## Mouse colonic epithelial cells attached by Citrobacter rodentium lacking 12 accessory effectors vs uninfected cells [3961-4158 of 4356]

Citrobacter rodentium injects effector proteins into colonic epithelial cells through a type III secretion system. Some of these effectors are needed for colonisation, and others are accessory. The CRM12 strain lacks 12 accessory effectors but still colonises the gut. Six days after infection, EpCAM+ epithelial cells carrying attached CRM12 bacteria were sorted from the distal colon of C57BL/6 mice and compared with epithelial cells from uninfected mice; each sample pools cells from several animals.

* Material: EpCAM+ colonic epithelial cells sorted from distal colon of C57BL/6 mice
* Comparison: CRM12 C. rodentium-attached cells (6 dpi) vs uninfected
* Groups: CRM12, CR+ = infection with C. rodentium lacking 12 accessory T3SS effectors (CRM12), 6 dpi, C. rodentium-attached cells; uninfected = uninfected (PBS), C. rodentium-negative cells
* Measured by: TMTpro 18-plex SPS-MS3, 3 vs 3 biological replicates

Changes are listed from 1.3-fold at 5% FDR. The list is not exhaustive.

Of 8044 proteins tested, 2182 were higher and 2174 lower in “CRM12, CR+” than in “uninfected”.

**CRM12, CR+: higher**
Cdca8 (Borealin): 1.4×, 3/3 agree, q=0.004; Mta1 (Metastasis-associated protein MTA1): 1.4×, 3/3 agree, q=0.01; Sec61a1 (Protein transport protein Sec61 subunit alpha isoform 1): 1.4×, 3/3 agree, q=0.009; Coa3 (Cytochrome c oxidase assembly factor 3 homolog, mitochondrial): 1.4×, 3/3 agree, q=0.002; Ssr4 (Translocon-associated protein subunit delta): 1.4×, 3/3 agree, q=0.002; Mrto4 (mRNA turnover protein 4 homolog): 1.4×, 3/3 agree, q=0.004; Col1a1 (Collagen alpha-1(I) chain): 1.4×, 3/3 agree, q=0.02; Brd9 (Bromodomain-containing protein 9): 1.4×, 3/3 agree, q=0.005; Emd (Emerin): 1.4×, 3/3 agree, q=0.005; Slc5a3 (Sodium/myo-inositol cotransporter): 1.4×, 3/3 agree, q=0.005; Med8 (Mediator of RNA polymerase II transcription subunit 8): 1.4×, 3/3 agree, q=0.003; Dipk2a (Divergent protein kinase domain 2A): 1.4×, 3/3 agree, q=0.002; Terf1 (Telomeric repeat-binding factor 1): 1.4×, 3/3 agree, q=0.008; Flot1 (Flotillin-1): 1.4×, 3/3 agree, q=0.002; Cdk13 (Cyclin-dependent kinase 13): 1.4×, 3/3 agree, q=0.01; Dsc2 (Desmocollin-2): 1.4×, 3/3 agree, q=0.002; Shroom2 (Protein Shroom2): 1.4×, 3/3 agree, q=0.002; Rrp36 (Ribosomal RNA processing protein 36 homolog): 1.4×, 3/3 agree, q=0.01; Fas (Tumor necrosis factor receptor superfamily member 6): 1.4×, 3/3 agree, q=0.01; Pdia4 (Protein disulfide-isomerase A4): 1.4×, 3/3 agree, q=0.003; Vti1a (Vesicle transport through interaction with t-SNAREs homolog 1A): 1.4×, 3/3 agree, q=0.003.
Rlim (E3 ubiquitin-protein ligase RLIM): 1.4×, 3/3 agree, q=0.02; Dag1 (Dystroglycan 1): 1.4×, 3/3 agree, q=0.006; Itgav (Integrin alpha-V): 1.4×, 3/3 agree, q=0.002; Wdr33 (pre-mRNA 3' end processing protein WDR33): 1.4×, 3/3 agree, q=0.04; Cgref1 (Cell growth regulator with EF hand domain protein 1): 1.4×, 3/3 agree, q=0.02; Abcd1 (ATP-binding cassette sub-family D member 1): 1.4×, 3/3 agree, q=0.002; Plrg1 (Pleiotropic regulator 1): 1.4×, 3/3 agree, q=0.002; Wiz (Protein Wiz): 1.4×, 3/3 agree, q=0.01; Pde2a (cGMP-dependent 3',5'-cyclic phosphodiesterase): 1.4×, 3/3 agree, q=0.007; Atp9b (Probable phospholipid-transporting ATPase IIB): 1.4×, 3/3 agree, q=0.003; Slc39a3 (Zinc transporter ZIP3): 1.4×, 3/3 agree, q=0.03; Snd1 (Staphylococcal nuclease domain-containing protein 1): 1.4×, 3/3 agree, q=0.001; Rab32 (Ras-related protein Rab-32): 1.4×, 3/3 agree, q=0.002; Med7 (Mediator of RNA polymerase II transcription subunit 7): 1.4×, 3/3 agree, q=0.009; Mtg1 (Mitochondrial ribosome-associated GTPase 1): 1.4×, 3/3 agree, q=0.004; Kmt5a (N-lysine methyltransferase KMT5A): 1.4×, 3/3 agree, q=0.02; Kif23 (Kinesin-like protein KIF23): 1.4×, 3/3 agree, q=0.03; Rnf186 (E3 ubiquitin-protein ligase RNF186): 1.4×, 3/3 agree, q=0.03; LRWD1 (Leucine-rich repeat and WD repeat-containing protein 1): 1.4×, 3/3 agree, q=0.005; seqA (Negative modulator of initiation of replication) from Citrobacter rodentium: 1.4×, 3/3 agree, q=0.04; Xab2 (Pre-mRNA-splicing factor SYF1): 1.4×, 3/3 agree, q=0.007.
Cdk5rap2 (CDK5 regulatory subunit-associated protein 2): 1.4×, 3/3 agree, q=0.002; Ddx50 (ATP-dependent RNA helicase DDX50): 1.4×, 3/3 agree, q=0.003; Abhd2 (Monoacylglycerol lipase ABHD2): 1.4×, 3/3 agree, q=0.02; Ints5 (Integrator complex subunit 5): 1.4×, 3/3 agree, q=0.007; Recql (ATP-dependent DNA helicase Q1): 1.4×, 3/3 agree, q=0.004; Slmap (Sarcolemmal membrane-associated protein): 1.4×, 3/3 agree, q=0.003; Tent4b (Terminal nucleotidyltransferase 4B): 1.4×, 3/3 agree, q=0.005; Ddx20 (Probable ATP-dependent RNA helicase DDX20): 1.4×, 3/3 agree, q=0.002; Minpp1 (Multiple inositol polyphosphate phosphatase 1): 1.4×, 3/3 agree, q=0.002; Trub2 (Pseudouridylate synthase TRUB2, mitochondrial): 1.4×, 3/3 agree, q=0.03; Cwc27 (Spliceosome-associated protein CWC27 homolog): 1.4×, 3/3 agree, q=0.05; Sh2d4a (SH2 domain-containing protein 4A): 1.4×, 3/3 agree, q=0.002; Stx8 (Syntaxin-8): 1.4×, 3/3 agree, q=0.007; Sympk (Symplekin): 1.4×, 3/3 agree, q=0.02; Pola1 (DNA polymerase alpha catalytic subunit): 1.4×, 3/3 agree, q=0.04; Rab15 (Ras-related protein Rab-15): 1.4×, 3/3 agree, q=0.004; Cldn8 (Claudin-8): 1.4×, 3/3 agree, q=0.02; Plekhm1 (Pleckstrin homology domain-containing family M member 1): 1.4×, 3/3 agree, q=0.005; Ints14 (Integrator complex subunit 14): 1.3×, 3/3 agree, q=0.02; Stx17 (Syntaxin-17): 1.3×, 3/3 agree, q=0.02; Taf11 (Transcription initiation factor TFIID subunit 11): 1.3×, 3/3 agree, q=0.01.
Pak1ip1 (p21-activated protein kinase-interacting protein 1): 1.3×, 3/3 agree, q=0.007; Syf2 (Pre-mRNA-splicing factor SYF2): 1.3×, 3/3 agree, q=0.01; Scamp4 (Secretory carrier-associated membrane protein 4): 1.3×, 3/3 agree, q=0.04; Lman1 (Protein ERGIC-53): 1.3×, 3/3 agree, q=0.002; Cpsf2 (Cleavage and polyadenylation specificity factor subunit 2): 1.3×, 3/3 agree, q=0.02; Orc1 (Origin recognition complex subunit 1): 1.3×, 3/3 agree, q=0.02; Epc2 (Enhancer of polycomb homolog 2): 1.3×, 3/3 agree, q=0.006; Rpp25l (Ribonuclease P protein subunit p25-like protein): 1.3×, 3/3 agree, q=0.04; Irf1 (Interferon regulatory factor 1): 1.3×, 3/3 agree, q=0.05; Ttc17 (Tetratricopeptide repeat protein 17): 1.3×, 3/3 agree, q=0.01; Lnpep (Leucyl-cystinyl aminopeptidase): 1.3×, 3/3 agree, q=0.002; Piga (Phosphatidylinositol N-acetylglucosaminyltransferase subunit A): 1.3×, 3/3 agree, q=0.006; Atrx (Transcriptional regulator ATRX): 1.3×, 3/3 agree, q=0.02; Ttyh2 (Protein tweety homolog 2): 1.3×, 3/3 agree, q=0.01; Dhx8 (ATP-dependent RNA helicase DHX8): 1.3×, 3/3 agree, q=0.004; Abce1 (ATP-binding cassette sub-family E member 1): 1.3×, 3/3 agree, q=0.003; Ncapd3 (Condensin-2 complex subunit D3): 1.3×, 3/3 agree, q=0.03; Ubn1 (Ubinuclein-1): 1.3×, 3/3 agree, q=0.008; Fga (Fibrinogen alpha chain): 1.3×, 3/3 agree, q=0.02; Smarca5 (SWI/SNF-related matrix-associated actin-dependent regulator of chromatin subfamily A member 5): 1.3×, 3/3 agree, q=0.003; Med27 (Mediator of RNA polymerase II transcription subunit 27): 1.3×, 3/3 agree, q=0.01.
Pop4 (Ribonuclease P protein subunit p29): 1.3×, 3/3 agree, q=0.04; Rbm5 (RNA-binding protein 5): 1.3×, 3/3 agree, q=0.003; Rfc5 (Replication factor C subunit 5): 1.3×, 3/3 agree, q=0.005; Ppwd1 (Peptidylprolyl isomerase domain and WD repeat-containing protein 1): 1.3×, 3/3 agree, q=0.005; Incenp (Inner centromere protein): 1.3×, 3/3 agree, q=0.04; Abhd18 (Protein ABHD18): 1.3×, 3/3 agree, q=0.04; Ipo5 (Importin-5): 1.3×, 3/3 agree, q=0.005; Ints2 (Integrator complex subunit 2): 1.3×, 3/3 agree, q=0.01; Cstf3 (Cleavage stimulation factor subunit 3): 1.3×, 3/3 agree, q=0.04; Mgat2 (Alpha-1,6-mannosyl-glycoprotein 2-beta-N-acetylglucosaminyltransferase): 1.3×, 3/3 agree, q=0.006; Cmtm4 (CKLF-like MARVEL transmembrane domain-containing protein 4): 1.3×, 3/3 agree, q=0.04; Rbm17 (Splicing factor 45): 1.3×, 3/3 agree, q=0.004; Trafd1 (TRAF-type zinc finger domain-containing protein 1): 1.3×, 3/3 agree, q=0.01; Abcg5 (ATP-binding cassette sub-family G member 5): 1.3×, 3/3 agree, q=0.003; Nufip2 (FMR1-interacting protein NUFIP2): 1.3×, 3/3 agree, q=0.01.

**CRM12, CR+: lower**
Mecp2 (Methyl-CpG-binding protein 2): 1.4×, 3/3 agree, q=0.004; Coq9 (Ubiquinone biosynthesis protein COQ9, mitochondrial): 1.4×, 3/3 agree, q=0.002; Hook3 (Protein Hook homolog 3): 1.4×, 3/3 agree, q=0.009; Cenpn (Centromere protein N): 1.3×, 3/3 agree, q=0.01; Dnajc28 (DnaJ homolog subfamily C member 28): 1.3×, 3/3 agree, q=0.01; Chmp1a (Charged multivesicular body protein 1a): 1.3×, 3/3 agree, q=0.002; Carm1 (Histone-arginine methyltransferase CARM1): 1.3×, 3/3 agree, q=0.03; Slc11a2 (Natural resistance-associated macrophage protein 2): 1.3×, 3/3 agree, q=0.03; Atp5if1 (ATPase inhibitor, mitochondrial): 1.3×, 3/3 agree, q=0.002; Mrtfb (Myocardin-related transcription factor B): 1.3×, 3/3 agree, q=0.005; Eef1b (Elongation factor 1-beta): 1.3×, 3/3 agree, q=0.007; Ifi30 (Gamma-interferon-inducible lysosomal thiol reductase): 1.3×, 3/3 agree, q=0.03; Klf13 (Krueppel-like factor 13): 1.3×, 3/3 agree, q=0.05; Ptprj (Receptor-type tyrosine-protein phosphatase eta): 1.3×, 3/3 agree, q=0.008; Pelo (Protein pelota homolog): 1.3×, 3/3 agree, q=0.02; Psd3 (PH and SEC7 domain-containing protein 3): 1.3×, 3/3 agree, q=0.01; Rictor (Rapamycin-insensitive companion of mTOR): 1.3×, 3/3 agree, q=0.002; Ccdc71 (Coiled-coil domain-containing protein 71): 1.3×, 3/3 agree, q=0.04.
Ppme1 (Protein phosphatase methylesterase 1): 1.3×, 3/3 agree, q=0.004; Inf2 (Inverted formin-2): 1.3×, 3/3 agree, q=0.01; Sirt4 (NAD-dependent protein lipoamidase sirtuin-4, mitochondrial): 1.3×, 3/3 agree, q=0.009; Cpeb4 (Cytoplasmic polyadenylation element-binding protein 4): 1.3×, 3/3 agree, q=0.002; Mepce (7SK snRNA methylphosphate capping enzyme): 1.3×, 3/3 agree, q=0.006; Rbm14 (RNA-binding protein 14): 1.3×, 3/3 agree, q=0.003; Vat1 (Synaptic vesicle membrane protein VAT-1 homolog): 1.3×, 3/3 agree, q=0.007; Larp7 (La-related protein 7): 1.3×, 3/3 agree, q=0.01; Pdk1 ([Pyruvate dehydrogenase (acetyl-transferring)] kinase isozyme 1, mitochondrial): 1.3×, 3/3 agree, q=0.004; Dglucy (D-glutamate cyclase, mitochondrial): 1.3×, 3/3 agree, q=0.002; Cuta (Protein CutA): 1.3×, 3/3 agree, q=0.01; Ptgr3 (Prostaglandin reductase-3): 1.3×, 3/3 agree, q=0.003; Ugt1a1 (UDP-glucuronosyltransferase 1A1): 1.3×, 3/3 agree, q=0.03; Sh3d21 (SH3 domain-containing protein 21): 1.3×, 3/3 agree, q=0.003; Hao2 (2-Hydroxyacid oxidase 2): 1.3×, 3/3 agree, q=0.005; Abhd11 (sn-1-specific diacylglycerol lipase ABHD11): 1.3×, 3/3 agree, q=0.005; Ptpra (Receptor-type tyrosine-protein phosphatase alpha): 1.3×, 3/3 agree, q=0.005; Me2 (NAD-dependent malic enzyme, mitochondrial): 1.3×, 3/3 agree, q=0.002.
Pawr (PRKC apoptosis WT1 regulator protein): 1.3×, 3/3 agree, q=0.006; Tlk2 (Serine/threonine-protein kinase tousled-like 2): 1.3×, 3/3 agree, q=0.02; Nars1 (Asparagine--tRNA ligase, cytoplasmic): 1.3×, 3/3 agree, q=0.004; Prkd2 (Serine/threonine-protein kinase D2): 1.3×, 3/3 agree, q=0.009; Rab5b (Ras-related protein Rab-5B): 1.3×, 3/3 agree, q=0.003; Nif3l1 (NIF3-like protein 1): 1.3×, 3/3 agree, q=0.004; Arpc5l (Actin-related protein 2/3 complex subunit 5-like protein): 1.3×, 3/3 agree, q=0.01; Dnm2 (Dynamin-2): 1.3×, 3/3 agree, q=0.003; Idh2 (Isocitrate dehydrogenase [NADP], mitochondrial): 1.3×, 3/3 agree, q=0.002; Cmtr1 (Cap-specific mRNA (nucleoside-2'-O-)-methyltransferase 1): 1.3×, 3/3 agree, q=0.007; Umps (Uridine 5'-monophosphate synthase): 1.3×, 3/3 agree, q=0.002; Trim11 (E3 ubiquitin-protein ligase TRIM11): 1.3×, 3/3 agree, q=0.04; Ogdh (2-oxoglutarate dehydrogenase complex component E1): 1.3×, 3/3 agree, q=0.004; Sox13 (Transcription factor SOX-13): 1.3×, 3/3 agree, q=0.02; Glud1 (Glutamate dehydrogenase 1, mitochondrial): 1.3×, 3/3 agree, q=0.003; Ndufs3 (NADH dehydrogenase [ubiquinone] iron-sulfur protein 3, mitochondrial): 1.3×, 3/3 agree, q=0.003; Psma5 (Proteasome subunit alpha type-5): 1.3×, 3/3 agree, q=0.006; Nf1 (Neurofibromin): 1.3×, 3/3 agree, q=0.006.
Itsn1 (Intersectin-1): 1.3×, 3/3 agree, q=0.003; Dnaja2 (DnaJ homolog subfamily A member 2): 1.3×, 3/3 agree, q=0.003; Agk (Acylglycerol kinase, mitochondrial): 1.3×, 3/3 agree, q=0.003; Q6PIU9 (Uncharacterized protein FLJ45252 homolog): 1.3×, 3/3 agree, q=0.006; Rab31 (Ras-related protein Rab-31): 1.3×, 3/3 agree, q=0.03; Tpp2 (Tripeptidyl-peptidase 2): 1.3×, 3/3 agree, q=0.003; Osbpl5 (Oxysterol-binding protein-related protein 5): 1.3×, 3/3 agree, q=0.004; Coq8a (Atypical kinase COQ8A, mitochondrial): 1.3×, 3/3 agree, q=0.005; Cops5 (COP9 signalosome complex subunit 5): 1.3×, 3/3 agree, q=0.005; Rab20 (Ras-related protein Rab-20): 1.3×, 3/3 agree, q=0.004; Pgap3 (GPI-specific phospholipase A2-like PGAP3): 1.3×, 3/3 agree, q=0.02; Atp5f1b (ATP synthase F(1) complex catalytic subunit beta, mitochondrial): 1.3×, 3/3 agree, q=0.008; Psmb10 (Proteasome subunit beta type-10): 1.3×, 3/3 agree, q=0.02; Srsf7 (Serine/arginine-rich splicing factor 7): 1.3×, 3/3 agree, q=0.003; Cyp3a13 (Cytochrome P450 3A13): 1.3×, 3/3 agree, q=0.007; Spryd7 (SPRY domain-containing protein 7): 1.3×, 3/3 agree, q=0.02; Vrk3 (Serine/threonine-protein kinase VRK3): 1.3×, 3/3 agree, q=0.003; Babam2 (BRISC and BRCA1-A complex member 2): 1.3×, 3/3 agree, q=0.004.
Dctn5 (Dynactin subunit 5): 1.3×, 3/3 agree, q=0.02; H3-3a (Histone H3.3): 1.3×, 3/3 agree, q=0.03; Naga (Alpha-N-acetylgalactosaminidase): 1.3×, 3/3 agree, q=0.006; Myo7b (Unconventional myosin-VIIb): 1.3×, 3/3 agree, q=0.003; C2cd2 (C2 domain-containing protein 2): 1.3×, 3/3 agree, q=0.004; Ppox (Protoporphyrinogen oxidase): 1.3×, 3/3 agree, q=0.002; Cops2 (COP9 signalosome complex subunit 2): 1.3×, 3/3 agree, q=0.002; Uros (Uroporphyrinogen-III synthase): 1.3×, 3/3 agree, q=0.05; Cttnbp2nl (CTTNBP2 N-terminal-like protein): 1.3×, 3/3 agree, q=0.005; Fam114a1 (Protein Noxp20): 1.3×, 3/3 agree, q=0.008; Acat1 (Acetyl-CoA acetyltransferase, mitochondrial): 1.3×, 3/3 agree, q=0.004; Mtres1 (Mitochondrial transcription rescue factor 1): 1.3×, 3/3 agree, q=0.003; Nudt8 (Mitochondrial coenzyme A diphosphatase NUDT8): 1.3×, 3/3 agree, q=0.006; Ccsap (Centriole, cilia and spindle-associated protein): 1.3×, 3/3 agree, q=0.05; Rragc (Ras-related GTP-binding protein C): 1.3×, 3/3 agree, q=0.004; Washc5 (WASH complex subunit 5): 1.3×, 3/3 agree, q=0.01; Ppp6r3 (Serine/threonine-protein phosphatase 6 regulatory subunit 3): 1.3×, 3/3 agree, q=0.002; Iars2 (Isoleucine--tRNA ligase, mitochondrial): 1.3×, 3/3 agree, q=0.003.
Cdc42bpg (Serine/threonine-protein kinase MRCK gamma): 1.3×, 3/3 agree, q=0.006; Psma2 (Proteasome subunit alpha type-2): 1.3×, 3/3 agree, q=0.02; Psmb1 (Proteasome subunit beta type-1): 1.3×, 3/3 agree, q=0.01; Atp6v1a (V-type proton ATPase catalytic subunit A): 1.3×, 3/3 agree, q=0.002; Vps18 (Vacuolar protein sorting-associated protein 18 homolog): 1.3×, 3/3 agree, q=0.008; Man2b2 (Epididymis-specific alpha-mannosidase): 1.3×, 3/3 agree, q=0.007; Ndufaf5 (Arginine-hydroxylase NDUFAF5, mitochondrial): 1.3×, 3/3 agree, q=0.005; Psmb3 (Proteasome subunit beta type-3): 1.3×, 3/3 agree, q=0.006; Snap47 (Synaptosomal-associated protein 47): 1.3×, 3/3 agree, q=0.006.